Rattus norvegicus Zfyve1 – Zinc finger FYVE domain-containing protein 1

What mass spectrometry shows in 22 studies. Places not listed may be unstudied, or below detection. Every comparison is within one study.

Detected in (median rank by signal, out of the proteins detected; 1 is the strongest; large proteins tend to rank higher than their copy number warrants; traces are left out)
hippocampus — #2700 of 6800 (4 studies, 1700 to 3500)
spinal cord — #2800 of 6700 (2 studies, 2200 to 3300)
heart — #3000 of 6700 (1 study)
cerebellum molecular layer — #2700 of 5100 (1 study)
medial prefrontal cortex — #2600 of 4500 (1 study)
neurointermediate lobe of pituitary — #3300 of 7300 (2 studies, 3000 to 3600)
frontal cortex — #3000 of 5800 (2 studies, 2700 to 3300)
brain — #3300 of 6100 (2 studies, 2700 to 3900)
cerebellar white matter — #3200 of 4900 (1 study)
heart primordium — #3900 of 7200 (1 study)
primitive heart tube — #4000 of 7100 (1 study)
NR8383 cells — #3900 of 6000 (1 study)
cardiomyocytes — #3800 of 5500 (1 study)
kidney — #4600 of 7600 (2 studies, 4100 to 5000)
INS-1E cells — #5700 of 10000 (1 study)

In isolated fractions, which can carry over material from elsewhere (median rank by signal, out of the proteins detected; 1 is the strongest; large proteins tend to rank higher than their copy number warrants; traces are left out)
brain, synaptic vesicles — #890 of 3200 (1 study)

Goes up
7-day myotubes vs undifferentiated myoblasts — membrane-enriched fraction of rat L6 myoblast cell line differentiated into myotubes — 1.5-fold (n=3)

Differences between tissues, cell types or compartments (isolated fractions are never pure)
cytoplasm vs total lysate — Rattus norvegicus INS-1E cells — 2.5-fold lower (n=3)
membrane fraction vs total lysate — Rattus norvegicus INS-1E cells — 1.6-fold higher (n=3)